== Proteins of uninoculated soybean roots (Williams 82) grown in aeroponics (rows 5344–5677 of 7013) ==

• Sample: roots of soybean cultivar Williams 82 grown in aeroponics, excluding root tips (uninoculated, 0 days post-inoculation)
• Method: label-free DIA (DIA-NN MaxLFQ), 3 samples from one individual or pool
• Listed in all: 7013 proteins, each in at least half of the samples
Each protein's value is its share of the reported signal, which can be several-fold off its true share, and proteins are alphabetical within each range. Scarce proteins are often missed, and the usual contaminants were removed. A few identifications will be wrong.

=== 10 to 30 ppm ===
Gene or accession,Protein name
A0A0R0EBS2,Cytochrome b561 domain-containing protein
A0A0R0EF94,Phosphoglycerate mutase-like protein AT74H
A0A0R0EST0,Serine/threonine-protein phosphatase
A0A0R0EWU2,6-phosphofructo-2-kinase domain-containing protein
A0A0R0F2X5,C2 domain-containing protein
A0A0R0F7K4,Serine/threonine-protein phosphatase 4 regulatory subunit 3-like central domain-containing protein
A0A0R0FCH2,Cysteine protease
A0A0R0FPI3,HRDC domain-containing protein
A0A0R0FR50,mRNA cap-binding protein
A0A0R0FSS6,Aberrant root formation protein 4
A0A0R0FVM5,aspartate kinase
A0A0R0G0T0,fructokinase
A0A0R0GBC3,YTH domain-containing family protein
A0A0R0GYV6,START domain-containing protein
A0A0R0GZN2,"50S ribosomal protein L21, mitochondrial"
A0A0R0HN83,SNARE-interacting protein KEULE
A0A0R0HTI2,non-specific serine/threonine protein kinase
A0A0R0I0U2,RING-type domain-containing protein
A0A0R0IDL1,Isoflavone 2'-hydroxylase
A0A0R0IGC4,Major facilitator superfamily (MFS) profile domain-containing protein
A0A0R0IJ80,NAD-dependent epimerase/dehydratase domain-containing protein
A0A0R0ILX6,Myosin motor domain-containing protein
A0A0R0IR80,Uncharacterized protein
A0A0R0IUV8,Cullin family profile domain-containing protein
A0A0R0J3F3,YTH domain-containing family protein
A0A0R0J9Q5,"Alpha-1,3-mannosyl-glycoprotein 2-beta-N-acetylglucosaminyltransferase"
A0A0R0JDG0,"glucan endo-1,3-beta-D-glucosidase"
A0A0R0JIX4,AB hydrolase-1 domain-containing protein
A0A0R0K9N2,Protein KAKU4
A0A0R0K9P4,BZIP domain-containing protein
A0A0R0K9X3,FKBP12-interacting protein of 37 kDa
A0A0R0KPQ7,Exportin-4
A0A0R0LJX8,PPIase cyclophilin-type domain-containing protein
A0A0R4J4E6,J domain-containing protein
ALDH18B4,Delta-1-pyrroline-5-carboxylate synthase
AMT1.2,Ammonium transporter
C6SVR9,Pollen-specific protein C13
C6SZZ5,Histone H2A
C6T5R5,ORM1-like protein 3
C6T7I3,RRM domain-containing protein
C6TAM5,Mitogen-activated protein kinase
C6TC09,J domain-containing protein
C6TC92,"Oxygen-evolving enhancer protein 1, chloroplastic"
C6TI07,"Alpha-1,3/1,6-mannosyltransferase ALG2"
C6TI23,PHD finger protein ALFIN-LIKE
C6TK46,Sugar phosphate transporter domain-containing protein
CYP59,Peptidyl-prolyl cis-trans isomerase
GLXI,Lactoylglutathione lyase
GLYMA_01G055500,Uncharacterized protein
GLYMA_02G054800,1-(5-phosphoribosyl)-5-[(5-phosphoribosylamino)methylideneamino]imidazole-4-carboxamideisomerase
GLYMA_02G078600,Dehydrogenase/reductase SDR family member 12
GLYMA_03G202000,Receptor-like protein kinase-like protein
GLYMA_04G060400,PPM-type phosphatase domain-containing protein
GLYMA_04G196200,Histone H2A/H2B/H3 domain-containing protein
GLYMA_04G246800,Cytochrome c oxidase subunit 1
GLYMA_05G023700,Flavin-containing monooxygenase
GLYMA_05G115000,Uncharacterized protein
GLYMA_05G141900,Ornithine aminotransferase
GLYMA_06G050200,GH10 domain-containing protein
GLYMA_06G098700,HECT-type E3 ubiquitin transferase
GLYMA_06G290200,PPM-type phosphatase domain-containing protein
GLYMA_06G292500,"1,3-beta-glucan synthase"
GLYMA_08G063800,Malate dehydrogenase
GLYMA_08G099500,C3HC-type domain-containing protein
GLYMA_08G130900,Paramyosin
GLYMA_08G149800,Fe2OG dioxygenase domain-containing protein
GLYMA_08G259100,PPM-type phosphatase domain-containing protein
GLYMA_08G329400,RRM domain-containing protein
GLYMA_09G061000,Ribosomal protein L30 ferredoxin-like fold domain-containing protein
GLYMA_09G187600,Nudix hydrolase domain-containing protein
GLYMA_09G232300,UMP-CMP kinase
GLYMA_10G070500,GDSL esterase/lipase
GLYMA_10G167500,S1 motif domain-containing protein
GLYMA_10G195600,Charged multivesicular body protein 5
GLYMA_10G285000,Thioredoxin domain-containing protein
GLYMA_11G075600,BLOC-1-related complex subunit 5
GLYMA_11G084200,GRIP domain-containing protein
GLYMA_11G110400,BZIP domain-containing protein
GLYMA_11G238300,Aminotransferase class I/classII domain-containing protein
GLYMA_12G009400,tRNA-binding domain-containing protein
GLYMA_12G043200,phenylalanine--tRNA ligase
GLYMA_13G067100,Leucine-rich repeat-containing N-terminal plant-type domain-containing protein
GLYMA_13G115500,Uncharacterized protein
GLYMA_13G132400,inorganic diphosphatase
GLYMA_13G254900,"Heat shock 70 kDa protein, mitochondrial"
GLYMA_13G255900,Glutamine amidotransferase domain-containing protein
GLYMA_14G012800,Cellulose synthase-like protein E6
GLYMA_14G040200,non-specific serine/threonine protein kinase
GLYMA_14G047900,non-specific serine/threonine protein kinase
GLYMA_14G088800,Uncharacterized protein
GLYMA_14G145400,Bet v I/Major latex protein domain-containing protein
GLYMA_14G221200,Enoyl reductase (ER) domain-containing protein
GLYMA_15G112700,aminocyclopropanecarboxylate oxidase
GLYMA_15G161000,HIT domain-containing protein
GLYMA_16G015400,Protein kinase domain-containing protein
GLYMA_16G017200,inorganic diphosphatase
GLYMA_17G180900,Autophagy-related protein 101
GLYMA_17G224600,non-specific serine/threonine protein kinase
GLYMA_18G024600,Ferritin
GLYMA_18G092500,Pyridoxal phosphate homeostasis protein
GLYMA_19G007900,Bacterial surface antigen (D15) domain-containing protein
GLYMA_19G102700,Germin-like protein
GLYMA_19G141100,Remorin C-terminal domain-containing protein
GLYMA_19G156900,Chalcone isomerase domain-containing protein
GLYMA_19G248000,Ankyrin repeat domain-containing protein
GLYMA_20G133500,RING-type domain-containing protein
GLYMA_20G198400,DNA 3'-5' helicase
GSTU27,glutathione transferase
hemG,Protoporphyrinogen oxidase
I1J4M8,Extra-large guanine nucleotide-binding protein 3
I1J5A4,PWI domain-containing protein
I1JED8,X8 domain-containing protein
I1JFT2,Glycosyltransferase
I1JH19,Transcription initiation factor IIA subunit 2
I1JI23,histone acetyltransferase
I1JIB9,Uncharacterized protein
I1JJ00,Amine oxidase domain-containing protein
I1JJR5,RRM domain-containing protein
I1JN48,DNA gyrase subunit B
I1JPS2,Uncharacterized protein
I1JRB1,Uncharacterized protein
I1JTI7,"Protein TIC 22, chloroplastic"
I1JUR9,Signal peptide peptidase
I1K4F3,Alpha-galactosidase
I1K9W1,JmjC domain-containing protein
I1KAX2,AAA+ ATPase domain-containing protein
I1KBX5,B-like cyclin
I1KHY2,Mediator of RNA polymerase II transcription subunit 19a
I1KLE1,Vacuolar protein sorting-associated protein 28 homolog
I1KMU8,Two-component response regulator
I1KPM3,beta-ketoacyl-[acyl-carrier-protein] synthase I
I1KRS3,Small ribosomal subunit protein mS35 mitochondrial conserved domain-containing protein
I1KTY2,Protein kinase domain-containing protein
I1KW60,DUF641 domain-containing protein
I1KZL9,Mannose-6-phosphate isomerase
I1KZP3,ENT domain-containing protein
I1L6I9,Mesoderm development candidate 2
I1LFF0,Uncharacterized protein
I1LJ97,Essential protein Yae1 N-terminal domain-containing protein
I1LJE7,SWI/SNF complex subunit SWI3D
I1LUS1,SHSP domain-containing protein
I1MAR8,CRAL-TRIO domain-containing protein
I1ML28,H/ACA ribonucleoprotein complex subunit
I1N0A5,RRM domain-containing protein
I1N0C5,Cytochrome P450 71D9
I1N874,YTH domain-containing family protein
I1NGJ1,Cell wall hydroxyproline-rich glycoprotein
I1NJF3,Protein kinase domain-containing protein
K7KRK2,Small ribosomal subunit protein bS18c
K7LM79,ENTH domain-containing protein
K7MVW7,BAH domain-containing protein
K7MVX5,Senescence-associated carboxylesterase 101
K7MZM1,RING-type E3 ubiquitin transferase
LOC100499858,Thioredoxin domain-containing protein
LOC100500493,C2 domain-containing protein
LOC100526913,Mal d 1-associated protein
LOC100775558,Uncharacterized protein
LOC100775893,FAD-binding PCMH-type domain-containing protein
LOC100775958,Exocyst subunit Exo70 family protein
LOC100775998,eIF-2B GDP-GTP exchange factor subunit delta
LOC100776009,Mce/MlaD domain-containing protein
LOC100776142,RING-type E3 ubiquitin transferase
LOC100776210,Formin-like protein
LOC100776325,UBR-type domain-containing protein
LOC100776333,Uncharacterized protein
LOC100776903,Aspartyl aminopeptidase
LOC100777190,Uncharacterized protein
LOC100777452,RING-type E3 ubiquitin transferase
LOC100777607,J domain-containing protein
LOC100777755,AAA+ ATPase domain-containing protein
LOC100778494,DUF1421 domain-containing protein
LOC100778892,"glucan endo-1,3-beta-D-glucosidase"
LOC100779276,AP-4 complex subunit epsilon
LOC100779324,PH domain-containing protein
LOC100780168,PUM-HD domain-containing protein
LOC100780329,RRM domain-containing protein
LOC100780444,Uncharacterized protein
LOC100780860,Protein kinase domain-containing protein
LOC100781314,Tr-type G domain-containing protein
LOC100781319,ABC transporter domain-containing protein
LOC100781590,dihydropyrimidinase
LOC100781668,RNA helicase
LOC100782042,glutathione gamma-glutamylcysteinyltransferase
LOC100782177,Alliinase C-terminal domain-containing protein
LOC100782376,non-specific serine/threonine protein kinase
LOC100782454,Cytochrome P450 monooxygenase
LOC100782579,PCI domain-containing protein
LOC100782682,Hyccin
LOC100782808,RRM domain-containing protein
LOC100783515,Peptide-N4-(N-acetyl-beta-glucosaminyl)asparagine amidase A
LOC100783788,Hydroxyproline O-arabinosyltransferase 1
LOC100783822,Heat shock cognate 70 kDa protein
LOC100783952,Ig-like domain-containing protein
LOC100784332,Citrate synthase
LOC100784666,non-specific serine/threonine protein kinase
LOC100784710,Gamma-tubulin complex component
LOC100785484,Cytokinin riboside 5'-monophosphate phosphoribohydrolase
LOC100785539,Geranylgeranyl pyrophosphate synthase
LOC100785874,Serine/threonine protein phosphatase 2A regulatory subunit
LOC100786129,Aminotransferase class V domain-containing protein
LOC100786139,LIM zinc-binding domain-containing protein
LOC100786393,diaminohydroxyphosphoribosylaminopyrimidine deaminase
LOC100786985,Pectate lyase superfamily protein domain-containing protein
LOC100787075,J domain-containing protein
LOC100787128,RING-type E3 ubiquitin transferase
LOC100787159,30-kDa cleavage and polyadenylation specificity factor 30
LOC100787427,Autophagy-related protein 18a
LOC100787540,"1,3-beta-glucan synthase"
LOC100787630,Cytochrome P450
LOC100787983,glutamate--tRNA ligase
LOC100788028,Hydroxymethylglutaryl-CoA synthase
LOC100788776,Conserved oligomeric Golgi complex subunit 8
LOC100788789,Cns1/TTC4 wheel domain-containing protein
LOC100788817,Conserved oligomeric Golgi complex subunit 1
LOC100788897,Exocyst complex component Sec10
LOC100788930,4-hydroxy-tetrahydrodipicolinate synthase
LOC100789465,ACT domain-containing protein ACR
LOC100789569,Protein disulfide-isomerase
LOC100789772,O-fucosyltransferase family protein
LOC100789941,Fe2OG dioxygenase domain-containing protein
LOC100790374,protein-serine/threonine phosphatase
LOC100790406,protein-serine/threonine phosphatase
LOC100790587,peptidylprolyl isomerase
LOC100790904,STI1 domain-containing protein
LOC100791222,BPL/LPL catalytic domain-containing protein
LOC100791547,IST1-like protein
LOC100793265,Major facilitator superfamily (MFS) profile domain-containing protein
LOC100794193,Protein kinase domain-containing protein
LOC100794352,Nucleoporin Nup133/Nup155-like N-terminal domain-containing protein
LOC100794363,Thioredoxin reductase
LOC100795376,UPF3 domain-containing protein
LOC100795579,RING-type E3 ubiquitin transferase
LOC100795690,Phospholipid/glycerol acyltransferase domain-containing protein
LOC100795917,Proteasome-associated protein ECM29 homolog
LOC100796239,MBD domain-containing protein
LOC100796521,"Protein FATTY ACID EXPORT 1, chloroplastic"
LOC100796569,Peptidase M28 domain-containing protein
LOC100796730,PARP-type domain-containing protein
LOC100796877,FAD-binding FR-type domain-containing protein
LOC100797072,Uncharacterized protein
LOC100797550,U-box domain-containing protein
LOC100797904,Phospholipase A2-alpha
LOC100797935,Carbonic anhydrase
LOC100798442,Disease resistance R13L4/SHOC-2-like LRR domain-containing protein
LOC100798600,Phosphoserine aminotransferase
LOC100798810,TPX2 C-terminal domain-containing protein
LOC100798884,RAVE complex protein Rav1 C-terminal domain-containing protein
LOC100798940,Factor of DNA methylation 1-5/IDN2 domain-containing protein
LOC100799195,Fe2OG dioxygenase domain-containing protein
LOC100799275,"glucan endo-1,3-beta-D-glucosidase"
LOC100799758,Tryptophan synthase beta chain-like PALP domain-containing protein
LOC100799897,Metal-nicotianamine transporter YSL6
LOC100800077,beta-glucosidase
LOC100800084,S5 DRBM domain-containing protein
LOC100800422,Uncharacterized protein
LOC100800438,MI domain-containing protein
LOC100800735,Protein kinase domain-containing protein
LOC100800830,Aminotransferase class I/classII domain-containing protein
LOC100800894,BSD domain-containing protein
LOC100801386,ABC transporter domain-containing protein
LOC100801754,Tyrosinase copper-binding domain-containing protein
LOC100801933,Pentacotripeptide-repeat region of PRORP domain-containing protein
LOC100802260,Phosphoglycerate mutase-like protein 4
LOC100802469,Coatomer subunit beta
LOC100802698,cyclin-dependent kinase
LOC100802728,Protein kinase domain-containing protein
LOC100802802,Threonine dehydratase
LOC100803299,Glycolipid transfer protein domain-containing protein
LOC100804432,Vacuolar protein sorting-associated protein 54 C-terminal domain-containing protein
LOC100805089,PX domain-containing protein
LOC100805443,Uncharacterized protein
LOC100805475,Protein phosphatase
LOC100805728,Inositol polyphosphate-related phosphatase domain-containing protein
LOC100805851,Protein FLX-like 1
LOC100805894,ATP-dependent helicase BRM
LOC100805931,Uncharacterized protein
LOC100806072,Subtilisin-like protease
LOC100806392,PDZ domain-containing protein
LOC100806440,GPI transamidase component PIG-S
LOC100807394,AAA+ ATPase domain-containing protein
LOC100807437,CCHC-type domain-containing protein
LOC100807800,"Ubiquinone biosynthesis monooxygenase COQ6, mitochondrial"
LOC100807900,Geranylgeranyl transferase type-2 subunit alpha
LOC100807956,VWFA domain-containing protein
LOC100808284,Protein kinase domain-containing protein
LOC100808287,UBA domain-containing protein
LOC100808578,Uncharacterized protein
LOC100808718,t-SNARE coiled-coil homology domain-containing protein
LOC100808819,Enoyl reductase (ER) domain-containing protein
LOC100809080,glucose-6-phosphate 1-epimerase
LOC100809435,NB-ARC domain-containing protein
LOC100809465,Serine/threonine-protein phosphatase
LOC100809918,RNA helicase
LOC100809967,Rad21/Rec8-like protein N-terminal domain-containing protein
LOC100810630,"Protein TIC110, chloroplastic"
LOC100810735,Vacuolar protein sorting-associated protein 52 A
LOC100811224,NAD(P)H dehydrogenase (quinone)
LOC100811432,Peroxidase
LOC100811438,Serine/threonine protein phosphatase 2A regulatory subunit
LOC100812467,Methyltransferase type 11 domain-containing protein
LOC100812478,Peroxidase
LOC100812934,RRM domain-containing protein
LOC100813062,Trafficking protein particle complex subunit 8
LOC100813301,NECAP PHear domain-containing protein
LOC100813844,RING-type domain-containing protein
LOC100814304,Uncharacterized protein
LOC100814410,Lipoxygenase
LOC100814419,Potassium transporter
LOC100815005,non-specific serine/threonine protein kinase
LOC100815246,Enoyl reductase (ER) domain-containing protein
LOC100815261,GBF-interacting protein 1 N-terminal domain-containing protein
LOC100815262,Chromatin structure-remodeling complex protein SYD-like
LOC100816083,AB hydrolase-1 domain-containing protein
LOC100816157,Calcium-dependent protein kinase 29
LOC100816558,Serine/threonine-protein kinase TOR
LOC100816894,Clustered mitochondria protein homolog
LOC100816956,NADH dehydrogenase [ubiquinone] 1 alpha subcomplex assembly factor 3
LOC100816975,RanBD1 domain-containing protein
LOC100816982,polyribonucleotide nucleotidyltransferase
LOC100817869,Fibronectin type III-like domain-containing protein
LOC100818134,Ribosomal RNA-processing protein 42
LOC100818192,Serine aminopeptidase S33 domain-containing protein
LOC100818359,S-methyl-5-thioribose kinase
LOC100818758,DUF4057 domain-containing protein
LOC100818831,Importin N-terminal domain-containing protein
LOC100818959,TH1 domain-containing protein
LOC100819513,glutamate synthase (NADH)
LOC100819672,RRM domain-containing protein
LOC100819824,"Triosephosphate isomerase, chloroplastic"
LOC100819892,Vacuolar import/degradation Vid27 C-terminal domain-containing protein
LOC100820311,Uncharacterized protein
LOC111043201,N-acetyltransferase domain-containing protein
LSM4,U6 snRNA-associated Sm-like protein LSm4
rpl16,Large ribosomal subunit protein uL16m